**Human primary colorectal carcinoma versus adjacent normal colon mucosa: protein changes**

Primary colorectal carcinomas were compared with normal colon mucosa from beside the tumour in the same patients. All of these patients had liver metastases at diagnosis, and the tumours were resected before chemotherapy. Both tissues are whole surgical pieces, so differences partly reflect changes in cell composition: epithelium, stroma and immune cells.

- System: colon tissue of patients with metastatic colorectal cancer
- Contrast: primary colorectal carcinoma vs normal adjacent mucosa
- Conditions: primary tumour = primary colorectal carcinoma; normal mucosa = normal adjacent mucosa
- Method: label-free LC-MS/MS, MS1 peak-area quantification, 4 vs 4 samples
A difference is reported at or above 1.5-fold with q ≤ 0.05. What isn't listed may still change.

Of 2860 proteins compared, 90 were higher and 246 lower in “primary tumour” than in “normal mucosa”.

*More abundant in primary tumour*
Gene	Protein	Factor	Same direction in
DEFA3	Neutrophil defensin 3	10×	3/3
LSM14B	Protein LSM14 homolog B	8.7×	2/2
LCN2	Neutrophil gelatinase-associated lipocalin	7.4×	4/4
P3H1	Prolyl 3-hydroxylase 1	6×	3/3
NEBL	Nebulette	5.5×	4/4
MMP9	Matrix metalloproteinase-9	5.2×	4/4
SULT2B1	Sulfotransferase 2B1	5.1×	4/4
COL12A1	Collagen alpha-1(XII) chain	5×	4/4
HSPH1	Heat shock protein 105 kDa	4.9×	4/4
S100A9	Protein S100-A9	4.8×	4/4
MPO	Myeloperoxidase	4.1×	4/4
NNMT	Nicotinamide N-methyltransferase	4.1×	4/4
VCAN	Versican core protein	4.1×	4/4
SMAP	Small acidic protein	4×	4/4
SRSF3	Serine/arginine-rich splicing factor 3	3.9×	4/4
PLOD2	Procollagen-lysine,2-oxoglutarate 5-dioxygenase 2	3.9×	4/4
LTF	Lactotransferrin	3.9×	4/4
PYCR2	Pyrroline-5-carboxylate reductase 2	3.9×	4/4
TOMM34	Mitochondrial import receptor subunit TOM34	3.6×	4/4
FKBP10	Peptidyl-prolyl cis-trans isomerase FKBP10	3.6×	4/4
PRTN3	Myeloblastin	3.5×	4/4
CNN2	Calponin-2	3.5×	4/4
RBBP7	Histone-binding protein RBBP7	3.5×	4/4
LMO7	LIM domain only protein 7	3.4×	4/4
SERPINH1	Serpin H1	3.4×	4/4
PON2	Serum paraoxonase/arylesterase 2	3.4×	4/4
CDK1	Cyclin-dependent kinase 1	3.3×	4/4
DDX27	Probable ATP-dependent RNA helicase DDX27	3.2×	4/4
MAGED2	Melanoma-associated antigen D2	3.2×	4/4
GNL3	Guanine nucleotide-binding protein-like 3	3.2×	4/4
NQO1	NAD(P)H dehydrogenase [quinone] 1	3×	4/4
RTF2	Replication termination factor 2	3×	4/4
BOLA2	BolA-like protein 2	2.9×	4/4
MIPEP	Mitochondrial intermediate peptidase	2.9×	4/4
CAMP	Cathelicidin antimicrobial peptide	2.9×	4/4
NCL	Nucleolin	2.9×	4/4
S100A11	Protein S100-A11	2.9×	4/4
EBNA1BP2	Probable rRNA-processing protein EBP2	2.7×	4/4
FKBP9	Peptidyl-prolyl cis-trans isomerase FKBP9	2.7×	4/4
TNS3	Tensin-3	2.7×	4/4
SUGT1	Protein SGT1 homolog	2.6×	4/4
OGFR	Opioid growth factor receptor	2.6×	4/4
FIP1L1	Pre-mRNA 3'-end-processing factor FIP1	2.6×	4/4
POFUT1	GDP-fucose protein O-fucosyltransferase 1	2.6×	4/4
XRN2	5'-3' exoribonuclease 2	2.6×	4/4
PFDN4	Prefoldin subunit 4	2.6×	4/4
NOP53	Ribosome biogenesis protein NOP53	2.6×	4/4
MSI2	RNA-binding protein Musashi homolog 2	2.6×	4/4
RAB11FIP1	Rab11 family-interacting protein 1	2.5×	4/4
IMP3	U3 small nucleolar ribonucleoprotein protein IMP3	2.5×	4/4
POLDIP2	Polymerase delta-interacting protein 2	2.5×	4/4
RRS1	Ribosome biogenesis regulatory protein homolog	2.5×	4/4
ALDH1A3	Retinaldehyde dehydrogenase 3	2.5×	4/4
FERMT1	Fermitin family homolog 1	2.5×	4/4
GTF2F2	General transcription factor IIF subunit 2	2.5×	4/4
TPR	Nucleoprotein TPR	2.5×	4/4
POLR1C	DNA-directed RNA polymerases I and III subunit RPAC1	2.5×	4/4
IGF2BP2	Insulin-like growth factor 2 mRNA-binding protein 2	2.5×	4/4
HDAC2	Histone deacetylase 2	2.4×	4/4
ACOT9	Acyl-coenzyme A thioesterase 9, mitochondrial	2.4×	4/4
GAR1	H/ACA ribonucleoprotein complex subunit 1	2.4×	4/4
STAU1	Double-stranded RNA-binding protein Staufen homolog 1	2.4×	4/4
CBX3	Chromobox protein homolog 3	2.3×	4/4
NIFK	MKI67 FHA domain-interacting nucleolar phosphoprotein	2.3×	4/4
S100A8	Protein S100-A8	2.3×	4/4
DDX39A	ATP-dependent RNA helicase DDX39A	2.3×	4/4
NCOA5	Nuclear receptor coactivator 5	2.3×	4/4
NBN	Nibrin	2.2×	4/4
CPNE1	Copine-1	2.2×	4/4
IRF2BP2	Interferon regulatory factor 2-binding protein 2	2.2×	4/4
RPF2	Ribosome production factor 2 homolog	2.2×	4/4
CLNS1A	Methylosome subunit pICln	2.2×	4/4
TRMT112	Multifunctional methyltransferase subunit TRM112-like protein	2.1×	4/4
CSTF1	Cleavage stimulation factor subunit 1	2.1×	4/4
EIF6	Eukaryotic translation initiation factor 6	2.1×	4/4
PPA1	Inorganic pyrophosphatase	2.1×	4/4
AHCY	Adenosylhomocysteinase	2.1×	4/4
PMPCA	Mitochondrial-processing peptidase subunit alpha	2.1×	4/4
NAP1L1	Nucleosome assembly protein 1-like 1	2.1×	4/4
TCERG1	Transcription elongation regulator 1	2.1×	4/4
NUP153	Nuclear pore complex protein Nup153	2.1×	4/4
NDUFAF2	Mimitin, mitochondrial	2×	4/4
PDCL3	Phosducin-like protein 3	2×	4/4
SF3B2	Splicing factor 3B subunit 2	2×	4/4
PAFAH1B3	Platelet-activating factor acetylhydrolase IB subunit alpha1	2×	4/4
IDI1	Isopentenyl-diphosphate Delta-isomerase 1	1.9×	4/4
NAA50	N-alpha-acetyltransferase 50	1.9×	4/4
PNPT1	Polyribonucleotide nucleotidyltransferase 1, mitochondrial	1.9×	4/4
TRIM28	Transcription intermediary factor 1-beta	1.8×	4/4
SNW1	SNW domain-containing protein 1	1.8×	4/4

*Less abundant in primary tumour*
Gene	Protein	Factor	Same direction in
ADH1B	All-trans-retinol dehydrogenase [NAD(+)] ADH1B	380×	3/3
CLCA1	Calcium-activated chloride channel regulator 1	120×	4/4
MUC2	Mucin-2	52×	4/4
SLC4A4	Electrogenic sodium bicarbonate cotransporter 1	41×	3/3
FCGBP	IgGFc-binding protein	39×	4/4
GPT	Alanine aminotransferase 1	36×	3/3
OGN	Mimecan	32×	4/4
CA2	Carbonic anhydrase 2	31×	4/4
UGT2B17	UDP-glucuronosyltransferase 2B17	31×	3/3
CHGA	Chromogranin-A	26×	4/4
ZG16	Zymogen granule membrane protein 16	25×	4/4
HSD11B2	11-beta-hydroxysteroid dehydrogenase type 2	21×	4/4
AOC3	Amine oxidase [copper-containing] 3	21×	4/4
ADH1C	Alcohol dehydrogenase 1C	21×	4/4
ITLN1	Intelectin-1	20×	4/4
JCHAIN	Immunoglobulin J chain	19×	4/4
CMA1	Chymase	18×	3/3
F13A1	Coagulation factor XIII A chain	18×	4/4
TPSB2	Tryptase beta-2	18×	4/4
DPT	Dermatopontin	17×	4/4
CA1	Carbonic anhydrase 1	16×	4/4
CPA3	Mast cell carboxypeptidase A	16×	4/4
CAV1	Caveolin-1	16×	4/4
HSPB6	Heat shock protein beta-6	15×	4/4
SCGN	Secretagogin	14×	3/3
AMY2A	Pancreatic alpha-amylase	14×	3/3
RAB27A	Ras-related protein Rab-27A	14×	4/4
COL14A1	Collagen alpha-1(XIV) chain	14×	4/4
PRELP	Prolargin	13×	4/4
DCN	Decorin	12×	4/4
FHL1	Four and a half LIM domains protein 1	12×	4/4
HSD17B2	17-beta-hydroxysteroid dehydrogenase type 2	12×	4/4
METTL7A	Methyltransferase-like protein 7A	12×	4/4
ABI3BP	Target of Nesh-SH3	12×	4/4
CA12	Carbonic anhydrase 12	12×	4/4
ST6GALNAC1	Alpha-N-acetylgalactosaminide alpha-2,6-sialyltransferase 1	12×	3/3
FUCA1	Tissue alpha-L-fucosidase	9.6×	4/4
IGKV1-17	Immunoglobulin kappa variable 1-17	9.5×	4/4
TNXB	Tenascin-X	8.7×	4/4
PCK1	Phosphoenolpyruvate carboxykinase, cytosolic [GTP]	8.5×	4/4
MATN2	Matrilin-2	8.3×	4/4
ANK2	Ankyrin-2	8.3×	3/3
CAVIN2	Caveolae-associated protein 2	8.2×	4/4
FMR1	Fragile X messenger ribonucleoprotein 1	8×	4/4
NCAM1	Neural cell adhesion molecule 1	7.8×	4/4
EPHX1	Epoxide hydrolase 1	7.5×	4/4
GPA33	Cell surface A33 antigen	7.5×	4/4
OLFML1	Olfactomedin-like protein 1	7.3×	4/4
AKR1B10	Aldo-keto reductase family 1 member B10	7.2×	4/4
LAMB2	Laminin subunit beta-2	7.1×	4/4
EHD2	EH domain-containing protein 2	6.9×	4/4
FAM3D	Protein FAM3D	6.9×	4/4
CRYAB	Alpha-crystallin B chain	6.9×	4/4
SOD3	Extracellular superoxide dismutase [Cu-Zn]	6.9×	4/4
ADAM10	Disintegrin and metalloproteinase domain-containing protein 10	6.8×	4/4
SORBS2	Sorbin and SH3 domain-containing protein 2	6.7×	4/4
LUM	Lumican	6.6×	4/4
SULT1B1	Sulfotransferase 1B1	6.6×	4/4
ABCC3	ATP-binding cassette sub-family C member 3	6.5×	3/3
PRPH	Peripherin	6.5×	4/4
FABP4	Fatty acid-binding protein, adipocyte	6.4×	4/4
STAB1	Stabilin-1	6.3×	4/4
PGM5	Phosphoglucomutase-like protein 5	6.3×	4/4
HMGCS2	Hydroxymethylglutaryl-CoA synthase, mitochondrial	6.2×	4/4
HSD17B11	Estradiol 17-beta-dehydrogenase 11	6.2×	4/4
SLC26A2	Sulfate transporter	6.1×	4/4
CMBL	Carboxymethylenebutenolidase homolog	6×	4/4
MRC1	Macrophage mannose receptor 1	5.9×	3/3
RRAS	Ras-related protein R-Ras	5.9×	4/4
CNNM4	Metal transporter CNNM4	5.8×	4/4
CD14	Monocyte differentiation antigen CD14	5.6×	4/4
CELA2A	Chymotrypsin-like elastase family member 2A	5.6×	4/4
BCAM	Basal cell adhesion molecule	5.6×	4/4
IGHM	Immunoglobulin heavy constant mu	5.5×	4/4
DDC	Aromatic-L-amino-acid decarboxylase	5.5×	4/4
LAMA5	Laminin subunit alpha-5	5.4×	4/4
GNAO1	Guanine nucleotide-binding protein G(o) subunit alpha	5.4×	4/4
FAM129A	Protein Niban	5.4×	4/4
CKB	Creatine kinase B-type	5.4×	4/4
CYB5R3	NADH-cytochrome b5 reductase 3	5.4×	4/4
COL6A1	Collagen alpha-1(VI) chain	5.4×	4/4
RAB5B	Ras-related protein Rab-5B	5.2×	4/4
A2M	Alpha-2-macroglobulin	5.2×	4/4
MAOB	Amine oxidase [flavin-containing] B	5.1×	4/4
COL6A2	Collagen alpha-2(VI) chain	5.1×	4/4
ACADS	Short-chain specific acyl-CoA dehydrogenase, mitochondrial	5.1×	4/4
EPB41L3	Band 4.1-like protein 3	5.1×	4/4
GNAI3	Guanine nucleotide-binding protein G(i) subunit alpha-3	5×	4/4
IGHA1	Immunoglobulin heavy constant alpha 1	4.9×	4/4
PADI2	Protein-arginine deiminase type-2	4.9×	4/4
SLC44A2	Choline transporter-like protein 2	4.8×	3/3
AHCYL2	Adenosylhomocysteinase 3	4.7×	4/4
RAB35	Ras-related protein Rab-35	4.7×	4/4
RAB10	Ras-related protein Rab-10	4.7×	4/4
GIMAP4	GTPase IMAP family member 4	4.6×	4/4
ENTPD5	Nucleoside diphosphate phosphatase ENTPD5	4.6×	4/4
CAVIN3	Caveolae-associated protein 3	4.5×	4/4
IGLC3	Immunoglobulin lambda constant 3	4.5×	4/4
RETSAT	All-trans-retinol 13,14-reductase	4.5×	4/4
LGALS4	Galectin-4	4.5×	4/4
MGST1	Microsomal glutathione S-transferase 1	4.5×	4/4
L1CAM	Neural cell adhesion molecule L1	4.5×	4/4
A1BG	Alpha-1B-glycoprotein	4.5×	4/4
MYO1A	Unconventional myosin-Ia	4.4×	4/4
PAPSS2	Bifunctional 3'-phosphoadenosine 5'-phosphosulfate synthase 2	4.4×	4/4
DMD	Dystrophin	4.4×	4/4
RAB14	Ras-related protein Rab-14	4.3×	4/4
SULT1A1	Sulfotransferase 1A1	4.3×	4/4
APOA4	Apolipoprotein A-IV	4.3×	4/4
MCAM	Cell surface glycoprotein MUC18	4.3×	4/4
ANXA13	Annexin A13	4.3×	4/4
IGHV1-46	Immunoglobulin heavy variable 1-46	4.3×	4/4
IGKV4-1	Immunoglobulin kappa variable 4-1	4.3×	4/4
IGKV3-20	Immunoglobulin kappa variable 3-20	4.2×	4/4
NXPE1	NXPE family member 1	4.2×	3/3
LAMA2	Laminin subunit alpha-2	4.2×	4/4
MYADM	Myeloid-associated differentiation marker	4.2×	4/4
P0DOX2	Immunoglobulin alpha-2 heavy chain	4.2×	4/4
IGHV1-18	Immunoglobulin heavy variable 1-18	4.2×	4/4
TINAGL1	Tubulointerstitial nephritis antigen-like	4.1×	4/4
RAB21	Ras-related protein Rab-21	4.1×	4/4
IQGAP2	Ras GTPase-activating-like protein IQGAP2	4.1×	4/4
CAVIN1	Caveolae-associated protein 1	4×	4/4
P0DOX7	Immunoglobulin kappa light chain	4×	4/4
HP	Haptoglobin	4×	4/4
AHSG	Alpha-2-HS-glycoprotein	4×	4/4
ARL1	ADP-ribosylation factor-like protein 1	4×	4/4
RAB3D	Ras-related protein Rab-3D	4×	4/4
IGLV7-46	Immunoglobulin lambda variable 7-46	3.9×	4/4
GDPD3	Lysophospholipase D GDPD3	3.9×	4/4
SCIN	Adseverin	3.8×	4/4
GNA13	Guanine nucleotide-binding protein subunit alpha-13	3.8×	4/4
COL6A3	Collagen alpha-3(VI) chain	3.8×	4/4
FLOT2	Flotillin-2	3.7×	4/4
DSC2	Desmocollin-2	3.7×	4/4
ATP1A1	Sodium/potassium-transporting ATPase subunit alpha-1	3.7×	4/4
LIPA	Lysosomal acid lipase/cholesteryl ester hydrolase	3.7×	4/4
ORM1	Alpha-1-acid glycoprotein 1	3.6×	4/4
ALB	Albumin	3.6×	4/4
STOM	Stomatin	3.6×	4/4
SCAMP2	Secretory carrier-associated membrane protein 2	3.6×	4/4
TRPM4	Transient receptor potential cation channel subfamily M member 4	3.6×	4/4
AGPAT5	1-acyl-sn-glycerol-3-phosphate acyltransferase epsilon	3.5×	4/4
EPHX2	Bifunctional epoxide hydrolase 2	3.5×	4/4
UGDH	UDP-glucose 6-dehydrogenase	3.5×	4/4
SERPINA7	Thyroxine-binding globulin	3.4×	4/4
PHGDH	D-3-phosphoglycerate dehydrogenase	3.4×	4/4
FGA	Fibrinogen alpha chain	3.4×	4/4
FGB	Fibrinogen beta chain	3.4×	4/4
GNAI2	Guanine nucleotide-binding protein G(i) subunit alpha-2	3.3×	4/4
ATP1B1	Sodium/potassium-transporting ATPase subunit beta-1	3.3×	4/4
FCGRT	IgG receptor FcRn large subunit p51	3.3×	4/4
AGT	Angiotensinogen	3.3×	4/4
RAB11B	Ras-related protein Rab-11B	3.3×	4/4
OXCT1	Succinyl-CoA:3-ketoacid coenzyme A transferase 1, mitochondrial	3.3×	4/4
AOC1	Diamine oxidase [copper-containing]	3.2×	4/4
IGLV3-21	Immunoglobulin lambda variable 3-21	3.2×	4/4
ITGB4	Integrin beta-4	3.2×	4/4
AFM	Afamin	3.2×	4/4
DHRS7	Dehydrogenase/reductase SDR family member 7	3.2×	4/4
RAB15	Ras-related protein Rab-15	3.2×	4/4
SERPINA1	Alpha-1-antitrypsin	3.2×	4/4
TF	Serotransferrin	3.2×	4/4
OLFML3	Olfactomedin-like protein 3	3.2×	4/4
ALDH3A2	Aldehyde dehydrogenase family 3 member A2	3.1×	4/4
AMBP	Protein AMBP	3.1×	4/4
ALAD	Delta-aminolevulinic acid dehydratase	3.1×	4/4
UCHL1	Ubiquitin carboxyl-terminal hydrolase isozyme L1	3.1×	4/4
NDUFA9	NADH dehydrogenase [ubiquinone] 1 alpha subcomplex subunit 9, mitochondrial	3.1×	4/4
GIMAP1	GTPase IMAP family member 1	3.1×	4/4
ZZEF1	Zinc finger ZZ-type and EF-hand domain-containing protein 1	3.1×	4/4
CD9	CD9 antigen	3×	4/4
SCARB2	Lysosome membrane protein 2	3×	4/4
C7	Complement component C7	3×	4/4
RAP2B	Ras-related protein Rap-2b	3×	3/3
REEP5	Receptor expression-enhancing protein 5	3×	4/4
HLA-DPB1	HLA class II histocompatibility antigen, DP beta 1 chain	2.9×	4/4
SERPIND1	Heparin cofactor 2	2.9×	4/4
NDRG2	Protein NDRG2	2.9×	4/4
CP	Ceruloplasmin	2.9×	4/4
ATP2B4	Plasma membrane calcium-transporting ATPase 4	2.9×	4/4
ERGIC1	Endoplasmic reticulum-Golgi intermediate compartment protein 1	2.8×	4/4
PON1	Serum paraoxonase/arylesterase 1	2.8×	4/4
MYO1C	Unconventional myosin-Ic	2.8×	4/4
DGLUCY	D-glutamate cyclase, mitochondrial	2.8×	4/4
PLD3	5'-3' exonuclease PLD3	2.8×	4/4
HPX	Hemopexin	2.8×	4/4
GC	Vitamin D-binding protein	2.8×	4/4
SERPING1	Plasma protease C1 inhibitor	2.8×	4/4
ATL3	Atlastin-3	2.8×	4/4
KNG1	Kininogen-1	2.8×	4/4
IGHV3-7	Immunoglobulin heavy variable 3-7	2.8×	4/4
ARL6IP5	PRA1 family protein 3	2.7×	4/4
SERPINC1	Antithrombin-III	2.7×	4/4
GALNT7	N-acetylgalactosaminyltransferase 7	2.7×	4/4
PLCG2	1-phosphatidylinositol 4,5-bisphosphate phosphodiesterase gamma-2	2.7×	4/4
SNTB2	Beta-2-syntrophin	2.7×	4/4
P0DOX5	Immunoglobulin gamma-1 heavy chain	2.7×	4/4
GNA11	Guanine nucleotide-binding protein subunit alpha-11	2.7×	4/4
MAOA	Amine oxidase [flavin-containing] A	2.7×	4/4
ITGA1	Integrin alpha-1	2.7×	4/4
IGHG2	Immunoglobulin heavy constant gamma 2	2.7×	4/4
MPC2	Mitochondrial pyruvate carrier 2	2.7×	4/4
RENBP	N-acylglucosamine 2-epimerase	2.6×	4/4
GATM	Glycine amidinotransferase, mitochondrial	2.6×	4/4
CPT1A	Carnitine O-palmitoyltransferase 1, liver isoform	2.6×	4/4
DYSF	Dysferlin	2.6×	4/4
NCKAP1L	Nck-associated protein 1-like	2.6×	4/4
PKP2	Plakophilin-2	2.5×	4/4
ARSA	Arylsulfatase A	2.5×	4/4
ITIH4	Inter-alpha-trypsin inhibitor heavy chain H4	2.5×	4/4
VAPA	Vesicle-associated membrane protein-associated protein A	2.5×	4/4
MYO1D	Unconventional myosin-Id	2.5×	4/4
TECR	Very-long-chain enoyl-CoA reductase	2.5×	4/4
IGHG3	Immunoglobulin heavy constant gamma 3	2.5×	4/4
CAPN5	Calpain-5	2.5×	4/4
NID1	Nidogen-1	2.4×	4/4
SHMT1	Serine hydroxymethyltransferase, cytosolic	2.4×	4/4
ETFDH	Electron transfer flavoprotein-ubiquinone oxidoreductase, mitochondrial	2.4×	4/4
CYP27A1	Sterol 26-hydroxylase, mitochondrial	2.4×	4/4
FAM3C	Protein FAM3C	2.4×	4/4
AP2A2	AP-2 complex subunit alpha-2	2.4×	4/4
SERPINA3	Alpha-1-antichymotrypsin	2.4×	4/4
PGM1	Phosphoglucomutase-1	2.4×	4/4
HK2	Hexokinase-2	2.4×	4/4
CD47	Leukocyte surface antigen CD47	2.4×	4/4
C3	Complement C3	2.4×	4/4
COL18A1	Collagen alpha-1(XVIII) chain	2.4×	4/4
ABCD3	ATP-binding cassette sub-family D member 3	2.4×	4/4
GHITM	Growth hormone-inducible transmembrane protein	2.3×	4/4
C1QB	Complement C1q subcomponent subunit B	2.3×	4/4
AGL	Glycogen debranching enzyme	2.3×	4/4
GCLC	Glutamate--cysteine ligase catalytic subunit	2.3×	4/4
SLC25A11	Mitochondrial 2-oxoglutarate/malate carrier protein	2.3×	4/4
PTPRC	Receptor-type tyrosine-protein phosphatase C	2.2×	4/4
PLXNB2	Plexin-B2	2.2×	4/4
CAMK2D	Calcium/calmodulin-dependent protein kinase type II subunit delta	2.1×	4/4
VPS13C	Intermembrane lipid transfer protein VPS13C	2.1×	4/4
ISOC1	Isochorismatase domain-containing protein 1	2.1×	4/4
VAT1	Synaptic vesicle membrane protein VAT-1 homolog	2.1×	4/4
LMAN2	Vesicular integral-membrane protein VIP36	2.1×	4/4
TLN2	Talin-2	2.1×	4/4
GRB2	Growth factor receptor-bound protein 2	1.9×	4/4
RPS6KA1	Ribosomal protein S6 kinase alpha-1	1.9×	4/4
ABCB7	Iron-sulfur clusters transporter ABCB7, mitochondrial	1.9×	4/4
SCPEP1	Retinoid-inducible serine carboxypeptidase	1.8×	4/4

Differentiated colonocyte and goblet-cell proteins are lower in tumour, among them CLCA1, MUC2, FCGBP, ZG16, carbonic anhydrases 1 and 2 and the bicarbonate transporter SLC4A4, as are mast-cell proteases (TPSB2, CPA3, CMA1). On the higher side are neutrophil proteins (DEFA3, LCN2, MPO, S100A9, LTF, PRTN3), which point to tumour-infiltrating neutrophils. Collagen-processing enzymes (P3H1, PLOD2, SERPINH1, FKBP10) and the proliferation kinase CDK1 are also higher, consistent with a reactive stroma and dividing cells.